Mouse lymph node B cells after anti-IgM plus anti-CD40 stimulation compared with naive B cells [1-296 of 4151]

B cells from adult C57BL/6 mouse lymph nodes were cultured for 40 hours with anti-IgM and anti-CD40 together and compared with naive B cells. The combination pairs a B cell receptor signal with a T cell-like CD40 co-stimulatory signal, a strong drive for B cell growth and proliferation.

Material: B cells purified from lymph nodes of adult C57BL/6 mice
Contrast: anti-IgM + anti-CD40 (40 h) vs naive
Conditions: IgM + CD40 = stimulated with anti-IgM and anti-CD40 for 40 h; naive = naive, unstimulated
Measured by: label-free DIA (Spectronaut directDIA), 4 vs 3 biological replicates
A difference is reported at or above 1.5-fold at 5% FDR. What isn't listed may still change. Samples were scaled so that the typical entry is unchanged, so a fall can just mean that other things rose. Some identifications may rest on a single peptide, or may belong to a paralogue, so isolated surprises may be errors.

Of 6744 proteins compared, 2200 were higher and 1951 lower in “IgM + CD40” than in “naive”.

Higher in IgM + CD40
Transforming acidic coiled-coil-containing protein 3 (Tacc3): 200x, q=1e-07; Lymphocyte-specific helicase (Hells): 89x, q=7e-06; Interferon-induced helicase C domain-containing protein 1 (Ifih1): 83x, q=0.0004; Protein timeless homolog (Timeless): 63x, q=1e-05; Bifunctional methylenetetrahydrofolate dehydrogenase/cyclohydrolase, mitochondrial (Mthfd2): 63x, q=3e-08; Monocarboxylate transporter 1 (Slc16a1): 59x, q=6e-08; Condensin complex subunit 1 (Ncapd2): 51x, q=3e-06; Hydroxymethylglutaryl-CoA synthase, cytoplasmic (Hmgcs1): 51x, q=4e-07; Hexokinase-2 (Hk2): 51x, q=7e-08; Condensin-2 complex subunit D3 (Ncapd3): 49x, q=2e-05; Glutathione S-transferase theta-3 (Gstt3): 46x, q=2e-06; Lanosterol 14-alpha demethylase (Cyp51a1): 44x, q=3e-08; DNA excision repair protein ERCC-6-like (Ercc6l): 44x, q=3e-07; Pachytene checkpoint protein 2 homolog (Trip13): 43x, q=1e-06; E9Non-SMC condensin I complex, subunit G (Ncapg): 43x, q=0.0001; Delta(24)-sterol reductase (Dhcr24): 39x, q=9e-07; Importin subunit alpha-1 (Kpna2): 38x, q=2e-08.
Deoxyuridine 5'-triphosphate nucleotidohydrolase (Dut): 38x, q=3e-08; Proliferation marker protein Ki-67 (Mki67): 36x, q=2e-05; FK506-binding protein-like (Fkbpl): 36x, q=0.0001; D3Niban apoptosis regulator 3 (Niban3): 35x, q=9e-06; Structural maintenance of chromosomes protein 4 (Smc4): 31x, q=2e-07; Sodium- and chloride-dependent taurine transporter (Slc6a6): 30x, q=1e-07; Structural maintenance of chromosomes protein 2 (Smc2): 29x, q=3e-08; Deoxyhypusine hydroxylase (Dohh): 29x, q=9e-07; Peroxisomal biogenesis factor 19 (Pex19): 29x, q=1e-07; Ubiquitin-conjugating enzyme E2 S (Ube2s): 27x, q=4e-07; Protein fem-1 homolog B (Fem1b): 26x, q=7e-05; Solute carrier family 12 member 2 (Slc12a2): 26x, q=6e-06; Fanconi anemia group I protein homolog (Fanci): 26x, q=0.03; Triple functional domain protein (Trio): 25x, q=5e-06; OTU domain-containing protein 5 (Otud5): 25x, q=3e-07; Transferrin receptor protein 1 (Tfrc): 25x, q=2e-08; BEN domain-containing protein 3 (Bend3): 23x, q=6e-05.
DNA topoisomerase 2-binding protein 1 (Topbp1): 23x, q=2e-07; DNA polymerase epsilon catalytic subunit A (Pole): 22x, q=3e-08; Dehydrodolichyl diphosphate synthase complex subunit Dhdds (Dhdds): 22x, q=2e-05; Ubiquitin carboxyl-terminal hydrolase MINDY-3 (Mindy3): 21x, q=2e-06; Phosphomevalonate kinase (Pmvk): 21x, q=5e-07; Progranulin (Grn): 20x, q=8e-08; Melanoregulin (Mreg): 20x, q=0.002; Acyl-coenzyme A diphosphatase NUDT19 (Nudt19): 19x, q=8e-06; Mitochondrial import inner membrane translocase subunit Tim17-A (Timm17a): 19x, q=5e-06; HIRA-interacting protein 3 (Hirip3): 19x, q=3e-08; Protein SHQ1 homolog (Shq1): 19x, q=1e-07; Ribonucleoside-diphosphate reductase large subunit (Rrm1): 19x, q=2e-08; Cell division cycle-associated protein 7 (Cdca7): 19x, q=4e-07; Stathmin (Stmn1): 18x, q=2e-08; Cytochrome c oxidase copper chaperone (Cox17): 18x, q=2e-05; Zinc finger protein AEBP2 (Aebp2): 18x, q=3e-06; Mitochondrial tRNA methylthiotransferase CDK5RAP1 (Cdk5rap1): 17x, q=6e-05.
Serine protease inhibitor A3F (Serpina3f): 17x, q=4e-05; StAR-related lipid transfer protein 4 (Stard4): 17x, q=3e-07; Serine/threonine-protein phosphatase 6 regulatory ankyrin repeat subunit A (Ankrd28): 17x, q=4e-08; WD repeat and HMG-box DNA-binding protein 1 (Wdhd1): 17x, q=7e-08; DNA ligase 1 (Lig1): 16x, q=2e-08; Transcription factor ETV6 (Etv6): 16x, q=1e-06; Macrophage migration inhibitory factor (Mif): 16x, q=3e-07; DNA (cytosine-5)-methyltransferase 3A (Dnmt3a): 16x, q=3e-07; tRNA (guanosine(18)-2'-O)-methyltransferase TARBP1 (Tarbp1): 16x, q=4e-06; Protein ZNRD2 (Znrd2): 16x, q=3e-05; Lanosterol synthase (Lss): 15x, q=4e-08; Nuclear factor of activated T-cells 5 (Nfat5): 15x, q=9e-06; Tonsoku-like protein (Tonsl): 15x, q=2e-06; Neurogenic locus notch homolog protein 2 (Notch2): 15x, q=4e-06; Transcription factor JunB (Junb): 15x, q=4e-06; Basigin (Bsg): 15x, q=4e-08; Erythroid differentiation-related factor 1 (Edrf1): 15x, q=1e-06.
Interferon regulatory factor 1 (Irf1): 15x, q=1e-05; Large neutral amino acids transporter small subunit 1 (Slc7a5): 14x, q=1e-07; E3 ubiquitin-protein ligase RNF181 (Rnf181): 14x, q=7e-08; Myristoylated alanine-rich C-kinase substrate (Marcks): 14x, q=8e-08; Transcription termination factor 2 (Ttf2): 13x, q=3e-05; Sodium-coupled neutral amino acid symporter 2 (Slc38a2): 13x, q=6e-06.

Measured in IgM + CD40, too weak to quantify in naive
Cyclin-dependent kinase 1 (Cdk1): 4/4 replicates; Ribonucleoside-diphosphate reductase subunit M2 (Rrm2): 4/4 replicates; Kinesin-like protein KIF15 (Kif15): 4/4 replicates; Kinesin-like protein KIF11 (Kif11): 4/4 replicates; Interferon-inducible GTPase 1 (Iigp1): 4/4 replicates; Chromosome-associated kinesin KIF4 (Kif4): 4/4 replicates; Kinetochore-associated protein 1 (Kntc1): 4/4 replicates; Protein Niban 1 (Niban1): 4/4 replicates.
Kinesin-like protein KIF2C (Kif2c): 4/4 replicates; RILP-like protein 2 (Rilpl2): 4/4 replicates; ATP-dependent translocase ABCB1 (Abcb1b): 4/4 replicates; PCNA-associated factor (Pclaf): 4/4 replicates; Thymidylate synthase (Tyms): 4/4 replicates; Condensin complex subunit 2 (Ncaph): 4/4 replicates; Targeting protein for Xklp2 (Tpx2): 4/4 replicates; Protein O-glucosyltransferase 2 (Poglut2): 4/4 replicates.
Prolyl 4-hydroxylase subunit alpha-1 (P4ha1): 4/4 replicates; Branched-chain-amino-acid aminotransferase, cytosolic (Bcat1): 4/4 replicates; Rac GTPase-activating protein 1 (Racgap1): 4/4 replicates; Kinesin-like protein KIF20A (Kif20a): 4/4 replicates; Inner centromere protein (Incenp): 4/4 replicates; Kinesin-like protein KIF22 (Kif22): 4/4 replicates; Macrophage-expressed gene 1 protein (Mpeg1): 4/4 replicates; Aurora kinase B (Aurkb): 4/4 replicates.
SHC SH2 domain-binding protein 1 (Shcbp1): 4/4 replicates; Centrosomal protein of 55 kDa (Cep55): 4/4 replicates; Serine protease FAM111A (Fam111a): 4/4 replicates; 3-hydroxy-3-methylglutaryl-coenzyme A reductase (Hmgcr): 4/4 replicates; Chromatin assembly factor 1 subunit A (Chaf1a): 4/4 replicates; Chromatin assembly factor 1 subunit B (Chaf1b): 4/4 replicates; Origin recognition complex subunit 1 (Orc1): 4/4 replicates; Squalene monooxygenase (Sqle): 4/4 replicates.
Serine/threonine-protein kinase Chk1 (Chek1): 4/4 replicates; Protein CIP2A (Cip2a): 4/4 replicates; Cyclin-A2 (Ccna2): 4/4 replicates; Serine/threonine-protein kinase PLK1 (Plk1): 4/4 replicates; Ubiquitin-conjugating enzyme E2 C (Ube2c): 4/4 replicates; Bcl-2-like protein 1 (Bcl2l1): 4/4 replicates; Mitotic checkpoint serine/threonine-protein kinase BUB1 beta (Bub1b): 4/4 replicates; Cell division cycle-associated protein 2 (Cdca2): 4/4 replicates.
Borealin (Cdca8): 4/4 replicates; Caspase-4 (Casp4): 4/4 replicates; Monocarboxylate transporter 4 (Slc16a3): 4/4 replicates; Citron Rho-interacting kinase (Cit): 4/4 replicates; Separin (Espl1): 4/4 replicates; Disks large-associated protein 5 (Dlgap5): 4/4 replicates; Thymidine kinase, cytosolic (Tk1): 4/4 replicates; Kinesin-like protein KIF23 (Kif23): 4/4 replicates.
Cell division control protein 45 homolog (Cdc45): 4/4 replicates; Plexin-D1 (Plxnd1): 4/4 replicates; Maternal embryonic leucine zipper kinase (Melk): 4/4 replicates; Phospholipid scramblase 1 (Plscr1): 4/4 replicates; Nucleolar and spindle-associated protein 1 (Nusap1): 4/4 replicates; PAS domain-containing serine/threonine-protein kinase (Pask): 4/4 replicates; DNA repair protein RAD51 homolog 1 (Rad51): 4/4 replicates; Fanconi anemia group D2 protein homolog (Fancd2): 4/4 replicates.
Lymphokine-activated killer T-cell-originated protein kinase (Pbk): 4/4 replicates; Mitotic checkpoint serine/threonine-protein kinase BUB1 (Bub1): 4/4 replicates; G2/mitotic-specific cyclin-B1 (Ccnb1): 4/4 replicates; Asparagine synthetase [glutamine-hydrolyzing] (Asns): 4/4 replicates; Kinetochore protein NDC80 homolog (Ndc80): 4/4 replicates; Serine/threonine-protein phosphatase 6 regulatory ankyrin repeat subunit C (Ankrd52): 4/4 replicates; Hyaluronan mediated motility receptor (Hmmr): 4/4 replicates; PH domain leucine-rich repeat-containing protein phosphatase 1 (Phlpp1): 4/4 replicates.
Rho GTPase-activating protein 11A (Arhgap11a): 4/4 replicates; Protein Spindly (Spdl1): 4/4 replicates; Alkaline phosphatase, tissue-nonspecific isozyme (Alpl): 4/4 replicates; Box C/D snoRNA protein 1 (Znhit6): 4/4 replicates; 5-hydroxymethyl-dUMP N-hydrolase (Dnph1): 4/4 replicates; RAD51-associated protein 1 (Rad51ap1): 4/4 replicates; Adenylate kinase 4, mitochondrial (Ak4): 4/4 replicates; Fidgetin-like protein 1 (Fignl1): 4/4 replicates.
Baculoviral IAP repeat-containing protein 5 (Birc5): 4/4 replicates; Holliday junction recognition protein (Hjurp): 4/4 replicates.

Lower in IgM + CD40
Histone H3.2 (H3c2): 140x, q=2e-05; Interferon-induced protein with tetratricopeptide repeats 3 (Ifit3): 100x, q=0.0002; Rho guanine nucleotide exchange factor 18 (Arhgef18): 80x, q=9e-06; RNA polymerase II elongation factor ELL3 (Ell3): 78x, q=8e-05; [Pyruvate dehydrogenase [acetyl-transferring]]-phosphatase 1, mitochondrial (Pdp1): 68x, q=2e-06; Histone H2A type 2-C (H2ac20): 66x, q=4e-07; Phosphatidylinositol 4,5-bisphosphate 3-kinase catalytic subunit gamma isoform (Pik3cg): 65x, q=6e-07; Complement decay-accelerating factor, GPI-anchored (Cd55): 49x, q=1e-07; Integrin beta-7 (Itgb7): 47x, q=1e-07; Schlafen family member 5 (Slfn5): 46x, q=1e-05; DNA replication factor Cdt1 (Cdt1): 45x, q=1e-05; cGMP-dependent 3',5'-cyclic phosphodiesterase (Pde2a): 33x, q=6e-05; Cytochrome P450 4F3 (Cyp4f3): 30x, q=1e-06; GH3 domain-containing protein (Ghdc): 28x, q=0.0004; Zinc finger protein 41 (Zfp41): 27x, q=0.007; UV-stimulated scaffold protein A (Uvssa): 26x, q=0.0001; CXXC-type zinc finger protein 5 (Cxxc5): 25x, q=0.0003; Lysophosphatidylcholine acyltransferase 2 (Lpcat2): 25x, q=4e-05; Mitogen-activated protein kinase 12 (Mapk12): 24x, q=3e-05; Lactadherin (Mfge8): 22x, q=0.001; Serine/threonine-protein kinase Nek3 (Nek3): 21x, q=5e-05; Vacuolar fusion protein MON1 homolog A (Mon1a): 21x, q=0.01; Cyclin-dependent kinase inhibitor 1B (Cdkn1b): 20x, q=2e-06; Kelch repeat and BTB domain-containing protein 11 (Kbtbd11): 20x, q=3e-06; DENN domain-containing protein 1C (Dennd1c): 20x, q=6e-08; Ras GTPase-activating protein 3 (Rasa3): 19x, q=1e-07; Solute carrier family 25 member 35 (Slc25a35): 19x, q=4e-05.
Carnitine O-acetyltransferase (Crat): 18x, q=7e-06; Tyrosine-protein kinase Tec (Tec): 18x, q=1e-06; Tyrosine-protein kinase Fgr (Fgr): 18x, q=0.0001; A2Solute carrier family 25, member 53 (Slc25a53): 17x, q=4e-05; Mechanosensitive cation channel TMEM63A (Tmem63a): 17x, q=7e-05; Phospholipase B-like 1 (Plbd1): 17x, q=2e-06; Zinc finger protein 276 (Znf276): 17x, q=0.0006; RAS guanyl-releasing protein 2 (Rasgrp2): 17x, q=6e-07; Carboxypeptidase M (Cpm): 17x, q=4e-07; GDP-D-glucose phosphorylase 1 (Gdpgp1): 17x, q=3e-05; Rootletin (Crocc): 16x, q=1e-05; Methylated-DNA--protein-cysteine methyltransferase (Mgmt): 16x, q=8e-05; Ribosomal protein S6 kinase alpha-5 (Rps6ka5): 16x, q=4e-06; Centrosomal protein of 120 kDa (Cep120): 15x, q=0.0002; Docking protein 3 (Dok3): 15x, q=6e-06; Plakophilin-1 (Pkp1): 15x, q=0.002; Centrosomal protein of 135 kDa (Cep135): 14x, q=0.001; L-selectin (Sell): 14x, q=4e-05; Tyrosine-protein kinase HCK (Hck): 14x, q=3e-05; Methyl-CpG-binding domain protein 4 (Mbd4): 14x, q=0.009; Q3V1Hdc homolog, cell cycle regulator (Heca): 14x, q=0.01; AP-3 complex subunit mu-2 (Ap3m2): 13x, q=0.0004; Caspase recruitment domain-containing protein 19 (Card19): 13x, q=0.003; 2'-5'-oligoadenylate synthase 3 (Oas3): 13x, q=0.0007; OTU domain-containing protein 1 (Otud1): 13x, q=0.0006; Rho family-interacting cell polarization regulator 2 (Ripor2): 13x, q=3e-07; Dolichyldiphosphatase 1 (Dolpp1): 13x, q=0.0002.
Diacylglycerol kinase alpha (Dgka): 12x, q=6e-07; Glycerol-3-phosphate acyltransferase 3 (Gpat3): 12x, q=2e-05; Protein phosphatase Slingshot homolog 1 (Ssh1): 12x, q=0.0005; SRSF protein kinase 3 (Srpk3): 11x, q=0.001; B-cell antigen receptor complex-associated protein beta chain (Cd79b): 11x, q=6e-08; Glutathione S-transferase 3, mitochondrial (Mgst3): 11x, q=0.0003; Fibronectin (Fn1): 11x, q=0.006; GRB2-related adaptor protein 2 (Grap2): 11x, q=6e-07; Reticulocalbin-3 (Rcn3): 11x, q=0.0001; Transmembrane protein 134 (Tmem134): 11x, q=3e-06; Zinc finger and BTB domain-containing protein 14 (Zbtb14): 11x, q=4e-07; Glia maturation factor gamma (Gmfg): 11x, q=4e-08; D-glutamate cyclase, mitochondrial (Dglucy): 11x, q=0.0002; Galectin-3 (Lgals3): 11x, q=1e-05; Complement receptor type 2 (Cr2): 11x, q=3e-06; Annexin A1 (Anxa1): 11x, q=1e-05; Junction plakoglobin (Jup): 10x, q=0.006; Neutral alpha-glucosidase C (Ganc): 10x, q=3e-07; Nuclear factor 1 C-type (Nfic): 10x, q=0.003; Kynurenine--oxoglutarate transaminase 1 (Kyat1): 10x, q=5e-06.

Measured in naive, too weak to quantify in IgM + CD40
Protein furry homolog (Fry): 3/3 replicates; Sorting nexin-29 (Snx29): 3/3 replicates; Rho GTPase-activating protein 18 (Arhgap18): 3/3 replicates; T-complex protein 11-like protein 2 (Tcp11l2): 3/3 replicates; AMP deaminase 3 (Ampd3): 3/3 replicates; Interferon-induced protein with tetratricopeptide repeats 2 (Ifit2): 3/3 replicates; MOB kinase activator 1A (Mob1a): 3/3 replicates; Thymidine kinase 2, mitochondrial (Tk2): 3/3 replicates; Antiviral innate immune response effector IFIT1 (Ifit1): 3/3 replicates; IgG receptor FcRn large subunit p51 (Fcgrt): 3/3 replicates; Single-strand selective monofunctional uracil DNA glycosylase (Smug1): 3/3 replicates; 1-acyl-sn-glycerol-3-phosphate acyltransferase beta (Agpat2): 3/3 replicates; Transforming growth factor-beta-induced protein ig-h3 (Tgfbi): 3/3 replicates; Retinoblastoma-like protein 2 (Rbl2): 3/3 replicates; Chromobox protein homolog 7 (Cbx7): 3/3 replicates; Protein TESPA1 (Tespa1): 3/3 replicates; Alpha/beta hydrolase domain-containing protein 17A (Abhd17a): 3/3 replicates; Phosphatidylserine lipase ABHD16A (Abhd16a): 3/3 replicates; A0A0U1Potassium channel tetramerisation domain containing 14 (Kctd14): 3/3 replicates; Histone deacetylase complex subunit SAP30L (Sap30l): 3/3 replicates; Abasic site processing protein HMCES (Hmces): 3/3 replicates; Protein-glucosylgalactosylhydroxylysine glucosidase (Pgghg): 3/3 replicates; Sex comb on midleg-like protein 4 (Scml4): 3/3 replicates; UDP-GlcNAc:betaGal beta-1,3-N-acetylglucosaminyltransferase 8 (B3gnt8): 3/3 replicates.
Myosin light chain 1/3, skeletal muscle isoform (Myl1): 3/3 replicates; Inactive rhomboid protein 2 (Rhbdf2): 3/3 replicates; ATP-binding cassette sub-family G member 1 (Abcg1): 3/3 replicates; Q5K4AAM-B protein (Tmt1a): 3/3 replicates; Zinc finger CCCH domain-containing protein 3 (Zc3h3): 3/3 replicates; Centriole, cilia and spindle-associated protein (Ccsap): 3/3 replicates; Clusterin (Clu): 3/3 replicates; Divergent protein kinase domain 1A (Dipk1a): 3/3 replicates; Myoferlin (Myof): 3/3 replicates; Microsomal glutathione S-transferase 1 (Mgst1): 3/3 replicates; Protein HIDE1 (Hide1): 3/3 replicates; Solute carrier family 25 member 45 (Slc25a45): 3/3 replicates; Lumican (Lum): 3/3 replicates; Diacylglycerol O-acyltransferase 1 (Dgat1): 3/3 replicates; 6-phosphofructo-2-kinase/fructose-2,6-bisphosphatase 2 (Pfkfb2): 3/3 replicates; Type II inositol 3,4-bisphosphate 4-phosphatase (Inpp4b): 3/3 replicates; Histone-lysine N-methyltransferase KMT5B (Kmt5b): 3/3 replicates; Transmembrane protein 177 (Tmem177): 3/3 replicates; Apolipoprotein E (Apoe): 3/3 replicates; H-2 class I histocompatibility antigen, Q10 alpha chain (H2-Q10): 3/3 replicates; EGF domain-specific O-linked N-acetylglucosamine transferase (Eogt): 3/3 replicates; Myosin regulatory light chain 11 (Myl11): 3/3 replicates; DNA polymerase subunit gamma-2 (Polg2): 3/3 replicates; Protein FAM151B (Fam151b): 3/3 replicates.
Membrane-associated phosphatidylinositol transfer protein 2 (Pitpnm2): 3/3 replicates; Refilin-B (Rflnb): 3/3 replicates; Fibrinogen gamma chain (Fgg): 3/3 replicates; Putative P2Y purinoceptor 10 (P2ry10): 3/3 replicates; Zinc finger protein 652 (Znf652): 3/3 replicates; Protein-glutamine gamma-glutamyltransferase 2 (Tgm2): 3/3 replicates; Nuclear envelope integral membrane protein 2 (Nemp2): 3/3 replicates; Genetic suppressor element 1 (Gse1): 3/3 replicates; 1-aminocyclopropane-1-carboxylate synthase-like protein 1 (Accs): 3/3 replicates; A0A4E9IgG3 (IGHG3): 3/3 replicates; Transmembrane protein 222 (Tmem222): 3/3 replicates; Raftlin-2 (Rftn2): 3/3 replicates; DCN1-like protein 2 (Dcun1d2): 3/3 replicates; Src-like-adapter (Sla): 3/3 replicates; Serine/threonine-protein kinase D1 (Prkd1): 3/3 replicates; ATP-binding cassette sub-family G member 3 (Abcg3): 3/3 replicates; Transmembrane protein C16orf54 homolog (Q8C708): 3/3 replicates; Sedoheptulokinase (Shpk): 3/3 replicates; Secreted phosphoprotein 24 (Spp2): 3/3 replicates; TRAF-interacting protein with FHA domain-containing protein A (Tifa): 3/3 replicates; 24-hydroxycholesterol 7-alpha-hydroxylase (Cyp39a1): 3/3 replicates; B-cell lymphoma 6 protein homolog (Bcl6): 3/3 replicates; Tartrate-resistant acid phosphatase type 5 (Acp5): 3/3 replicates; Rhombotin-2 (Lmo2): 3/3 replicates.
Proline-rich protein 5 (Prr5): 3/3 replicates; Linker for activation of T-cells family member 2 (Lat2): 3/3 replicates.

Metabolic proteins that support growth rose strongly, including hexokinase-2 (about 51-fold), MTHFD2 of one-carbon metabolism and the lactate transporter MCT1. Mitotic and nucleotide-synthesis proteins such as thymidylate synthase and RRM2 were detected only after stimulation. p27 (Cdkn1b) and the replication licensing factor CDT1 fell.